== LXB4 ==

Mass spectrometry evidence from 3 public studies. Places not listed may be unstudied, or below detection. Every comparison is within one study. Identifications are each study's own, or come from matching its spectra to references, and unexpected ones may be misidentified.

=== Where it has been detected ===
blood serum (Mus musculus)  2 studies
liver (Macaca fascicularis)  1 study
blood serum (Macaca fascicularis)  1 study
hepatic portal vein serum (Macaca fascicularis)  1 study